Suppressor of IKBKE 1 (Sike1), Mus musculus

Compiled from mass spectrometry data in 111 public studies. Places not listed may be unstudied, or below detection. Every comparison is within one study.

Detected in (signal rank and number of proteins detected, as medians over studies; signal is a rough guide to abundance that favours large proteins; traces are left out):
  primary neurons	rank 1900 of 9200 (1 study)
  hepatoma cells	rank 2300 of 8600 (1 study)
  glomerulus	rank 2100 of 6100 (3 studies, 1800 to 2500)
  bone marrow inflammatory monocytes	rank 2700 of 6700 (1 study)
  peritoneal macrophages	rank 2700 of 6800 (1 study)
  brown adipose tissue	rank 2600 of 6000 (3 studies, 1300 to 4000)
  bone marrow neutrophils	rank 2100 of 3400 (1 study)
  lung fibroblasts	rank 3100 of 7100 (1 study)
  spleen B cells	rank 2900 of 5900 (2 studies)
  splenic red pulp macrophages	rank 3100 of 6400 (1 study)
  heart	rank 2700 of 4900 (3 studies, 2100 to 4800)
  kidney glomerulus	rank 3600 of 8800 (1 study)
  immortalized bone marrow-derived macrophages	rank 2800 of 5100 (1 study)
  neural progenitor cells	rank 3200 of 6300 (1 study)
  mast cells	rank 3300 of 6600 (1 study)
  C2C12 myotubes	rank 3000 of 5300 (2 studies, 1400 to 4600)
  embryo head	rank 3600 of 7400 (1 study)
  small cell lung cancer cells	rank 3100 of 5700 (1 study)
  CD4+ T cells	rank 3500 of 7100 (6 studies, 3300 to 4900)
  peritoneal exudate cells	rank 2900 of 4700 (1 study)
  bone marrow-derived macrophages	rank 3900 of 8000 (2 studies, 3600 to 4300)
  hematopoietic progenitor cells	rank 3600 of 6600 (1 study)
  BV-2 cells	rank 4000 of 8100 (1 study)
  cortical neurons	rank 3700 of 6900 (3 studies, 3200 to 5700)
  hepatocytes	rank 3400 of 5800 (2 studies, 2200 to 4600)
  blood progenitor cells	rank 4100 of 8300 (1 study)
  mini-oocytes	rank 3500 of 6000 (1 study)
  pancreatic cancer organoids	rank 3300 of 5100 (1 study)
  cytotoxic T cells	rank 3700 of 6600 (1 study)
  liver	rank 3700 of 6500 (4 studies, 2400 to 6000)
  cardiac outflow tract	rank 3600 of 6200 (1 study)
  colon epithelium (Mus musculus with Citrobacter rodentium)	rank 3700 of 6300 (1 study)
  femur	rank 3700 of 6200 (1 study)
  podocytes	rank 4200 of 7400 (1 study)
  skeletal muscle	rank 4200 of 7500 (2 studies, 4000 to 4400)
  B cells	rank 4000 of 6800 (2 studies, 3000 to 5100)
  CD8+ T cells	rank 4100 of 7100 (6 studies, 3600 to 5300)
  activated B cells	rank 4300 of 7800 (2 studies, 4000 to 4600)
  E0771 cells	rank 3900 of 6000 (1 study)
  T cells	rank 4100 of 6800 (2 studies)
  MutuDC cells	rank 4100 of 6400 (1 study)
  colon epithelial cells	rank 4400 of 7300 (2 studies, 4300 to 4400)
  liver sinusoidal endothelial cells	rank 4100 of 6500 (1 study)
  embryonic fibroblasts	rank 4400 of 7200 (6 studies, 3700 to 5600)
  diaphragm	rank 4100 of 6100 (1 study)
  γδT17 cells	rank 4100 of 6100 (1 study)
  thymus	rank 4700 of 7900 (2 studies, 4300 to 5000)
  Ba/F3 cells	rank 4000 of 5700 (1 study)
  ML-1 cells	rank 4500 of 7100 (1 study)
  kidney	rank 5000 of 8700 (2 studies, 4400 to 5600)
  spinal cord	rank 4500 of 6900 (1 study)
  forearm bone	rank 4300 of 6400 (1 study)
  embryonic stem cells	rank 4600 of 7200 (3 studies, 2300 to 4900)
  hippocampal neurons	rank 4900 of 8000 (1 study)
  retina	rank 4800 of 7700 (1 study)
  glomeruli	rank 5500 of 9700 (1 study)
  pancreatic cancer cells	rank 4700 of 7100 (1 study)
  testis	rank 5500 of 9600 (2 studies, 5100 to 5900)
  cerebral cortex	rank 4700 of 6800 (3 studies, 4600 to 5500)
  lymph node T cells	rank 4800 of 7000 (1 study)
  NIH-3T3 cells	rank 4700 of 6800 (1 study)
  striatum	rank 5000 of 7700 (2 studies, 4500 to 5600)
  brain	rank 5500 of 8900 (4 studies, 5100 to 5800)
  hippocampus	rank 4900 of 7100 (2 studies, 4500 to 5300)
  Hepa 1-6 cells	rank 5100 of 7800 (1 study)
  thalamus	rank 5600 of 8800 (1 study)
  spleen	rank 5500 of 8300 (5 studies, 2600 to 6100)
  posterior presomitic mesoderm	rank 5300 of 7800 (1 study)
  MIN6 cells	rank 5700 of 8300 (1 study)
  lung	rank 5800 of 8400 (3 studies, 4400 to 6800)
  colon	rank 6200 of 9400 (2 studies, 6100 to 6200)

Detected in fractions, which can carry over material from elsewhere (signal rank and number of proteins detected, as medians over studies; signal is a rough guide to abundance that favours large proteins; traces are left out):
  bone marrow, membranes	rank 2100 of 8500 (1 study)

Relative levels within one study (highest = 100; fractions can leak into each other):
  BV-2 cells 100, cultured microglia 27, microglia 25

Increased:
  wild-type C. rodentium-attached cells (6 dpi) vs uninfected [EpCAM+ colonic epithelial cells sorted from distal colon of C57BL/6 mice]: 1.7x (n=3)
  CRM12 C. rodentium-attached cells (6 dpi) vs uninfected [EpCAM+ colonic epithelial cells sorted from distal colon of C57BL/6 mice]: 1.8x (n=3)
  postnatal day 30 vs postnatal day 1, wild type [whole lenses of postnatal day 30 C57BL/6J mice vs whole lenses of postnatal day 1 C57BL/6J mice]: 3.5x (n=3)
  zygotene vs leptotene spermatocytes [sorted male germ cells from mouse testis]: 1.6x (n=3)
  4 weeks vs 1 week of age [spleen of C57BL/6J mice]: 1.6x (n=10)

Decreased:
  anti-CD40 (40 h) vs naive [B cells purified from lymph nodes of adult C57BL/6 mice]: 2x (n=3)
  anti-CD40 + IL-4 (40 h) vs naive [B cells purified from lymph nodes of adult C57BL/6 mice]: 1.5x (n=3)
  anti-IgM (40 h) vs naive [B cells purified from lymph nodes of adult C57BL/6 mice]: 1.6x (n=3)
  anti-IgM + anti-CD40 (40 h) vs naive [B cells purified from lymph nodes of adult C57BL/6 mice]: 1.9x (n=3)
  anti-IgM + IL-4 (40 h) vs naive [B cells purified from lymph nodes of adult C57BL/6 mice]: 1.5x (n=3)
  CD3/CD28 stimulation for 48 h vs not stimulated, Foxk1 knockout [CD8+ T cells from wild-type mice]: 2.6x (n=4)
  Slc6a6 (TauT) knockout vs wild type [Lin-negative leukemia stem cells sorted from spleens of leukemic mice]: 1.5x (n=5)
  24 h 2D culture of primary hepatocytes vs whole liver [primary hepatocytes isolated from liver of adult male C57BL/6NTac mice and 2D-cultured vs liver of adult male C57BL/6NTac mice]: 3.2x (n=8)
  spared nerve injury vs sham surgery, 14 days after [sciatic nerve of 4-week-old male mice]: 1.6x (n=6)

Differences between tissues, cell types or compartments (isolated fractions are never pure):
  kidney vs liver, ZT4 [Mus musculus nuclear extract]: 3.3x higher (n=3)
  kidney vs liver, ZT7 [Mus musculus nuclear extract]: 1.6x higher (n=3)
  lung vs liver, ZT7 [Mus musculus nuclear extract]: 2x higher (n=3)

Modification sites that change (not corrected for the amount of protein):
  S74 phosphorylation (Q9CPR7): human ULK1 re-expression vs vector control, both starved in HBSS [ULK1/ULK2 double knockout mouse embryonic fibroblasts]: 12x higher (n=5)